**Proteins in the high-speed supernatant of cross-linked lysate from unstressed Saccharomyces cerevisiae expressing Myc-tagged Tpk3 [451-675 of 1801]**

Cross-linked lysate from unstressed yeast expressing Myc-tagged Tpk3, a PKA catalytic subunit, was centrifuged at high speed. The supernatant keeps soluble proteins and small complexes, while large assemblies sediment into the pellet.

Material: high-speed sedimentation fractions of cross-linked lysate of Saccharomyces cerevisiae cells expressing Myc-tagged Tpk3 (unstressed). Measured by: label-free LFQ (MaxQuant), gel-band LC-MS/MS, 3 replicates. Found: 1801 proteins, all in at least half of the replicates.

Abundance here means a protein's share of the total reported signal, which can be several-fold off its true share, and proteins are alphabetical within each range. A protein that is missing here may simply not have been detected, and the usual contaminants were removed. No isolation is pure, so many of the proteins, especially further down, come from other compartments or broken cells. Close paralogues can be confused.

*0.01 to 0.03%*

| symbol | name | known location |
| --- | --- | --- |
| AAH1 | Adenine deaminase | cytoplasm and nucleus |
| ADE12 | Adenylosuccinate synthetase | cytoplasm |
| ADE16 | Bifunctional purine biosynthesis protein ADE16 | cytoplasm and cytosol |
| ADE4 | Amidophosphoribosyltransferase |  |
| ADK1 | Adenylate kinase | cytoplasm and cytosol |
| AFG2 | ATPase family gene 2 protein | cytoplasm |
| ALD4 | Potassium-activated aldehyde dehydrogenase, mitochondrial | mitochondrion |
| ALD5 | Aldehyde dehydrogenase 5, mitochondrial | mitochondrion |
| ALO1 | D-arabinono-1,4-lactone oxidase | mitochondrion |
| APE1 | Vacuolar aminopeptidase 1 | vacuole |
| APT1 | Adenine phosphoribosyltransferase 1 | cytoplasm and nucleus |
| ARC19 | Actin-related protein 2/3 complex subunit 4 | cytoplasm and cytoskeleton |
| ARG8 | Acetylornithine aminotransferase, mitochondrial | mitochondrion |
| ARO3 | Phospho-2-dehydro-3-deoxyheptonate aldolase, phenylalanine-inhibited |  |
| ARP2 | Actin-related protein 2 | cytoplasm and cytoskeleton |
| ARP3 | Actin-related protein 3 | cytoplasm and cytoskeleton |
| ATP3 | ATP synthase subunit gamma, mitochondrial | mitochondrion |
| AYR1 | NADPH-dependent 1-acyldihydroxyacetone phosphate reductase | lipid droplet and mitochondrion |
| BCY1 | cAMP-dependent protein kinase regulatory subunit | cytoplasm and nucleus |
| BDH1 | (R,R)-butanediol dehydrogenase | cytoplasm |
| CBF5 | H/ACA ribonucleoprotein complex subunit CBF5 | nucleus and nucleolus |
| CDC10 | Cell division control protein 10 | membrane and bud neck |
| CDC12 | Cell division control protein 12 | membrane and bud neck |
| CDC3 | Cell division control protein 3 | membrane and bud neck |
| CHO1 | CDP-diacylglycerol--serine O-phosphatidyltransferase | microsome membrane and endoplasmic reticulum |
| CHO2 | Phosphatidylethanolamine N-methyltransferase | endoplasmic reticulum |
| CPS1 | Carboxypeptidase S | vacuole |
| CRM1 | Exportin-1 | nucleus and cytoplasm |
| CRN1 | Coronin-like protein |  |
| CYC1 | Cytochrome c isoform 1 | mitochondrion |
| CYT1 | Cytochrome c1, heme protein, mitochondrial | mitochondrion |
| DAK1 | Dihydroxyacetone kinase 1 |  |
| DBP5 | ATP-dependent RNA helicase DBP5 | cytoplasm and nucleus |
| DCS1 | m7GpppX diphosphatase | cytoplasm and perinuclear region |
| DHH1 | ATP-dependent RNA helicase DHH1 | cytoplasm and p-body |
| DLD2 | D-2-hydroxyglutarate--pyruvate transhydrogenase DLD2 | mitochondrion |
| EDE1 | EH domain-containing and endocytosis protein 1 | cytoplasm |
| EGD1 | Nascent polypeptide-associated complex subunit beta-1 | cytoplasm and nucleus |
| EGD2 | Nascent polypeptide-associated complex subunit alpha | cytoplasm and nucleus |
| EHT1 | Medium-chain fatty acid ethyl ester synthase/esterase 2 |  |
| ERG1 | Squalene epoxidase ERG1 | microsome membrane and endoplasmic reticulum |
| ERG2 | C-8 sterol isomerase ERG2 | endoplasmic reticulum |
| ERG25 | C-4 methylsterol oxidase ERG25 | endoplasmic reticulum |
| ERG27 | 3-keto-steroid reductase ERG27 | endoplasmic reticulum and lipid droplet |
| ERG5 | C-22 sterol desaturase ERG5 | endoplasmic reticulum |
| ERV14 | ER-derived vesicles protein ERV14 | endoplasmic reticulum and Golgi |
| FRD1 | Fumarate reductase 1 | cytoplasm |
| FSH1 | Family of serine hydrolases 1 | cytoplasm and nucleus |
| FUM1 | Fumarate hydratase, mitochondrial | mitochondrion and cytoplasm |
| GCN20 | Protein GCN20 |  |
| GDI1 | Rab GDP-dissociation inhibitor | cytoplasm |
| GET3 | ATPase GET3 | cytoplasm and endoplasmic reticulum |
| GGA2 | ADP-ribosylation factor-binding protein GGA2 | Golgi |
| GGC1 | Mitochondrial GTP/GDP carrier protein 1 | mitochondrion |
| GLC7 | Serine/threonine-protein phosphatase PP1-2 | cytoplasm and nucleus |
| GLR1 | Glutathione reductase | cytoplasm and nucleus |
| GNP1 | High-affinity glutamine permease | mitochondrion |
| GPD2 | Glycerol-3-phosphate dehydrogenase [NAD(+)] 2, mitochondrial | cytoplasm and mitochondrion |
| GPH1 | Glycogen phosphorylase | cytoplasm and cytosol |
| GPI8 | GPI-anchor transamidase | endoplasmic reticulum |
| GPP2 | Glycerol-1-phosphate phosphohydrolase 2 | cytoplasm and nucleus |
| GRE3 | NADPH-dependent aldose reductase GRE3 | cytoplasm and nucleus |
| GUK1 | Guanylate kinase |  |
| GVP36 | Protein GVP36 | Golgi |
| HEM2 | Delta-aminolevulinic acid dehydratase |  |
| HIS7 | Imidazole glycerol phosphate synthase hisHF |  |
| HSP10 | 10 kDa heat shock protein, mitochondrial | mitochondrion |
| HSP78 | Heat shock protein 78, mitochondrial | mitochondrion |
| HXT1 | Low-affinity glucose transporter HXT1 | membrane |
| HXT7/HXT6 | High-affinity hexose transporter HXT7 | membrane |
| INO80 | Chromatin-remodeling ATPase INO80 | nucleus |
| KAP95 | Importin subunit beta-1 | cytoplasm and nucleus |
| KGD2 | Dihydrolipoyllysine-residue succinyltransferase component of 2-oxoglutarate dehydrogenase complex, mitochondrial | mitochondrion |
| KRE2 | Glycolipid 2-alpha-mannosyltransferase | Golgi |
| LSC1 | Succinate--CoA ligase [ADP-forming] subunit alpha, mitochondrial | mitochondrion |
| LSC2 | Succinate--CoA ligase [ADP-forming] subunit beta, mitochondrial | mitochondrion |
| LSP1 | Sphingolipid long chain base-responsive protein LSP1 | cytoplasm and cell cortex |
| LYS12 | Homoisocitrate dehydrogenase, mitochondrial | mitochondrion |
| LYS2 | L-2-aminoadipate reductase |  |
| LYS9 | Saccharopine dehydrogenase [NADP(+), L-glutamate-forming] |  |
| MAP1 | Methionine aminopeptidase 1 | cytoplasm |
| MCK1 | Protein kinase MCK1 |  |
| MCR1 | NADH-cytochrome b5 reductase 2 | mitochondrion |
| MDH1 | Malate dehydrogenase, mitochondrial | mitochondrion |
| MDH3 | Malate dehydrogenase, peroxisomal | peroxisome |
| MDN1 | Midasin | nucleus and nucleolus |
| MEF1 | Elongation factor G, mitochondrial | mitochondrion |
| MET13 | Methylenetetrahydrofolate reductase 2 |  |
| MET5 | Sulfite reductase [NADPH] subunit beta | cytoplasm |
| MET7 | Folylpolyglutamate synthase | mitochondrion and cytoplasm |
| MEU1 | S-methyl-5'-thioadenosine phosphorylase | cytoplasm and nucleus |
| MHP1 | MAP-homologous protein 1 | cytoplasm and cytoskeleton |
| MKT1 | Post-transcriptional regulator MKT1 | cytoplasm and cytosol |
| MRP8 | Uncharacterized protein MRP8 | cytoplasm |
| MRPL3 | Large ribosomal subunit protein mL44 | mitochondrion |
| MRT4 | Ribosome assembly factor MRT4 | nucleus and nucleolus |
| MSS116 | ATP-dependent RNA helicase MSS116, mitochondrial | mitochondrion |
| MYO5 | Myosin-5 | cytoplasm and cytoskeleton |
| NAP1 | Nucleosome assembly protein | cytoplasm and nucleus |
| NAT1 | N-terminal acetyltransferase A complex subunit NAT1 | cytoplasm |
| NCP1 | NADPH--cytochrome P450 reductase | endoplasmic reticulum and mitochondrion |
| NMA111 | Pro-apoptotic serine protease NMA111 | nucleus |
| NMD3 | 60S ribosomal export protein NMD3 | cytoplasm and nucleus |
| NOG1 | Nucleolar GTP-binding protein 1 | nucleus and nucleolus |
| NOP56 | Nucleolar protein 56 | nucleus and nucleolus |
| NOP58 | Nucleolar protein 58 | nucleus and nucleolus |
| NPT1 | Nicotinate phosphoribosyltransferase | cytoplasm and nucleus |
| NRD1 | Protein NRD1 | nucleus |
| NSR1 | Nuclear localization sequence-binding protein | nucleus and nucleolus |
| PDR5 | Pleiotropic ABC efflux transporter of multiple drugs | cell membrane |
| PEP4 | Saccharopepsin | vacuole |
| PFY1 | Profilin | cytoplasm and cytoskeleton |
| PGM2 | Phosphoglucomutase 2 | cytoplasm |
| PMT4 | Dolichyl-phosphate-mannose--protein mannosyltransferase 4 | endoplasmic reticulum |
| POB3 | FACT complex subunit POB3 | nucleus and chromosome |
| POL30 | Proliferating cell nuclear antigen | nucleus |
| POM33 | Pore membrane protein of 33 kDa | endoplasmic reticulum and nucleus |
| PPZ1/PPZ2 | Serine/threonine-protein phosphatase PP-Z1 |  |
| PRE1 | Proteasome subunit beta type-4 | cytoplasm and nucleus |
| PRE5 | Proteasome subunit alpha type-6 | cytoplasm and nucleus |
| PRE6 | Proteasome subunit alpha type-4 | cytoplasm and nucleus |
| PRE9 | Proteasome subunit alpha type-3 | cytoplasm and nucleus |
| PRP8 | Pre-mRNA-splicing factor 8 | nucleus |
| PRS1 | Ribose-phosphate pyrophosphokinase 1 | cytoplasm |
| PRS5 | Ribose-phosphate pyrophosphokinase 5 | cytoplasm |
| PSK1 | Serine/threonine-protein kinase PSK1 | cytoplasm |
| PST2 | Protoplast secreted protein 2 | secreted |
| PTC2 | Protein phosphatase 2C homolog 2 | nucleus and cytoplasm |
| PUB1 | Nuclear and cytoplasmic polyadenylated RNA-binding protein PUB1 | cytoplasm and nucleus |
| PUP3 | Proteasome subunit beta type-3 | cytoplasm and nucleus |
| PUS4 | tRNA pseudouridine synthase 4 | nucleus and mitochondrion |
| PUT2 | Delta-1-pyrroline-5-carboxylate dehydrogenase, mitochondrial | mitochondrion |
| PWP1 | Periodic tryptophan protein 1 |  |
| PYP1 | Polyol phosphate phosphatase PYP1 | cytoplasm and nucleus |
| QRI1 | UDP-N-acetylglucosamine pyrophosphorylase | cytoplasm |
| RAS2 | Ras-like protein 2 | cell membrane |
| RHO1 | GTP-binding protein RHO1 | cell membrane and endosome membrane |
| RIB4 | 6,7-dimethyl-8-ribityllumazine synthase | mitochondrion |
| RIP1 | Cytochrome b-c1 complex subunit Rieske, mitochondrial | mitochondrion |
| RPA190 | DNA-directed RNA polymerase I subunit RPA190 | nucleus and nucleolus |
| RPC40 | DNA-directed RNA polymerases I and III subunit RPAC1 | nucleus and nucleolus |
| RPL37B | Large ribosomal subunit protein eL37B | cytoplasm |
| RPL9B | Large ribosomal subunit protein uL6B | cytoplasm |
| RPN10 | 26S proteasome regulatory subunit RPN10 |  |
| RPN11 | Ubiquitin carboxyl-terminal hydrolase RPN11 |  |
| RPN5 | 26S proteasome regulatory subunit RPN5 |  |
| RPN6 | 26S proteasome regulatory subunit RPN6 |  |
| RPN7 | 26S proteasome regulatory subunit RPN7 | nucleus |
| RPO21 | DNA-directed RNA polymerase II subunit RPB1 | nucleus |
| RPO31 | DNA-directed RNA polymerase III subunit RPC1 | nucleus |
| RPP2A | Large ribosomal subunit protein P2A | cytoplasm |
| RPT1 | 26S proteasome regulatory subunit 7 homolog | cytoplasm and nucleus |
| RPT2 | 26S proteasome regulatory subunit 4 homolog | cytoplasm and nucleus |
| RPT3 | 26S proteasome regulatory subunit 6B homolog | cytoplasm and nucleus |
| RPT4 | 26S proteasome subunit RPT4 |  |
| RPT5 | 26S proteasome regulatory subunit 6A | cytoplasm and nucleus |
| RSP5 | E3 ubiquitin-protein ligase RSP5 | cytoplasm and nucleus |
| RVB1 | RuvB-like protein 1 | nucleus |
| RVS167 | Reduced viability upon starvation protein 167 | cytoplasm and cytoskeleton |
| SAC1 | Phosphatidylinositol-3-phosphatase SAC1 | endoplasmic reticulum and Golgi |
| SBA1 | Co-chaperone protein SBA1 |  |
| SBP1 | Single-stranded nucleic acid-binding protein | cytoplasm and nucleus |
| SCL1 | Proteasome subunit alpha type-1 | cytoplasm and nucleus |
| SCS2 | Vesicle-associated membrane protein-associated protein SCS2 | endoplasmic reticulum and nucleus |
| SEC13 | Protein transport protein SEC13 | cytoplasmic vesicle and copii-coated vesicle membrane |
| SEC18 | Vesicular-fusion protein SEC18 | cytoplasm |
| SEC4 | Ras-related protein SEC4 | cytoplasmic vesicle and secretory vesicle membrane |
| SEC6 | Exocyst complex component SEC6 | cytoplasm |
| SEC63 | Protein translocation protein SEC63 | endoplasmic reticulum and nucleus |
| SEC7 | ADP-ribosylation factor guanine nucleotide-exchange factor SEC7 | cytoplasm and Golgi |
| SEC8 | Exocyst complex component SEC8 | cytoplasm and cell membrane |
| SER1 | Phosphoserine aminotransferase |  |
| SER3 | D-3-phosphoglycerate dehydrogenase 1 |  |
| SFA1 | S-(hydroxymethyl)glutathione dehydrogenase | cytoplasm and mitochondrion |
| SFM1 | Protein arginine N-methyltransferase SFM1 | cytoplasm |
| SHB17 | Sedoheptulose 1,7-bisphosphatase | cytoplasm and nucleus |
| SHE10 | Outer spore wall assembly protein SHE10 | mitochondrion |
| SIS1 | Protein SIS1 | cytoplasm and nucleus |
| SLS1 | Sigma-like sequence protein 1, mitochondrial | mitochondrion |
| SMT3 | Ubiquitin-like protein SMT3 |  |
| SNF4 | 5'-AMP-activated protein kinase subunit gamma | nucleus and cytoplasm |
| SOD2 | Superoxide dismutase [Mn], mitochondrial | mitochondrion |
| SOL3 | 6-phosphogluconolactonase 3 | cytoplasm and nucleus |
| SPF1 | Endoplasmic reticulum transmembrane helix translocase | endoplasmic reticulum |
| SPT6 | Transcription elongation factor SPT6 | nucleus and chromosome |
| SRO9 | RNA-binding protein SRO9 | cytoplasm |
| SRP1 | Importin subunit alpha | cytoplasm and perinuclear region |
| SRP14 | Signal recognition particle subunit SRP14 | cytoplasm and nucleus |
| SRV2 | Adenylyl cyclase-associated protein | cytoplasm and cytoskeleton |
| STH1 | Nuclear protein STH1/NPS1 | nucleus |
| SUI1 | Eukaryotic translation initiation factor eIF-1 |  |
| SUR7 | Protein SUR7 | cell membrane |
| SVF1 | Ceramide-binding protein SVF1 | Golgi and endoplasmic reticulum |
| TCB1 | Tricalbin-1 | cell membrane and endoplasmic reticulum |
| TIF6 | Eukaryotic translation initiation factor 6 | cytoplasm and nucleus |
| TPA1 | Prolyl 3,4-dihydroxylase TPA1 | nucleus |
| TPD3 | Protein phosphatase PP2A regulatory subunit A |  |
| TRM1 | tRNA (guanine(26)-N(2))-dimethyltransferase, mitochondrial | mitochondrion and nucleus |
| TRM8 | tRNA (guanine-N(7)-)-methyltransferase | nucleus |
| TRX2/TRX1 | Thioredoxin-2 | cytoplasm and Golgi |
| TUP1 | General transcriptional corepressor TUP1 | nucleus |
| TY1A-PL/TY1A-LR2/TY1A-ER1/… | Transposon Ty1-PL Gag polyprotein | cytoplasm |
| URA1 | Dihydroorotate dehydrogenase (fumarate) | cytoplasm |
| VAC8 | Vacuolar protein 8 | vacuole |
| VMA4 | V-type proton ATPase subunit E | vacuole |
| VMA6 | V-type proton ATPase subunit d | vacuole |
| VMA8 | V-type proton ATPase subunit D | vacuole |
| VTC4 | Vacuolar transporter chaperone complex subunit 4 | vacuole and cytoplasm |
| XRN1 | 5'-3' exoribonuclease 1 | cytoplasm and perinuclear region |
| YCF1 | Metal resistance protein YCF1 | vacuole |
| YDL086W | Putative carboxymethylenebutenolidase |  |
| YER156C | MYG1 protein YER156C |  |
| YHM2 | Citrate/oxoglutarate carrier protein | mitochondrion |
| YKT6 | Synaptobrevin homolog YKT6 | cell membrane |
| YMR027W | Damage-control phosphatase YMR027W |  |
| YMR099C | Glucose-6-phosphate 1-epimerase |  |
| YMR315W | Uncharacterized protein YMR315W |  |
| YNK1 | Nucleoside diphosphate kinase | cytoplasm and mitochondrion |
| YNL247W | Cysteine--tRNA ligase |  |
| YNR021W | UPF0674 endoplasmic reticulum membrane protein YNR021W | endoplasmic reticulum |
| YPL225W | Protein PBDC1 homolog | cytoplasm |
| YPR1 | Aldehyde reductase YPR1 | cytoplasm |
| YPT31 | GTP-binding protein YPT31/YPT8 | Golgi |
| YRO2 | Protein YRO2 | membrane |
| ZRC1 | Vacuolar zinc transporter ZRC1 | vacuole |